## Gamma-crystallin D (Crygd) in Mus musculus

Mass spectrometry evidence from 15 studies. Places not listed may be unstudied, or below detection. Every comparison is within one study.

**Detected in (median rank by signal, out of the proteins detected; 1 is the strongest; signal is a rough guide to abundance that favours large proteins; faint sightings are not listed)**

* lens fiber cells	rank 12 of 2300 (1 study)
* lens	rank 45 of 3100 (2 studies, 13 to 77)
* retina	rank 1600 of 5300 (6 studies, 420 to 3200)
* neural retina	rank 3500 of 5300 (1 study)
* embryonic stem cells	rank 4200 of 6400 (2 studies, 2900 to 5500)

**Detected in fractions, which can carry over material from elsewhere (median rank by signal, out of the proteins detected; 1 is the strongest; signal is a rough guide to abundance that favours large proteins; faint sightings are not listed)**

* lens, membranes	rank 38 of 330 (1 study)
* lens, cytoskeleton	rank 56 of 200 (1 study)

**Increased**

* 2iL to serum/LIF for 1 day vs 2iL — mouse E14Tg2a embryonic stem cells — 1.7-fold (n=3)
* NOD vs B6 strain background — mouse embryonic stem cell lines cultured in 2i medium without feeders — 2.6-fold (n=9)
* postnatal day 1 vs embryonic day 15.5, wild type — whole lenses of postnatal day 1 C57BL/6J mice vs whole lenses of embryonic day 15.5 C57BL/6J mice — 3.7-fold (n=3)
* postnatal day 30 vs postnatal day 1, wild type — whole lenses of postnatal day 30 C57BL/6J mice vs whole lenses of postnatal day 1 C57BL/6J mice — 3.6-fold (n=3)

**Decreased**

* 72 h of epiblast-like cell induction vs untreated — mouse embryonic stem cells (E14TG2a) differentiated towards epiblast-like cells — 2.3-fold (n=4)
* K6W-Ub transgenic vs wild type, at postnatal day 1 — whole lenses of postnatal day 1 C57BL/6J mice — 2.5-fold (n=3)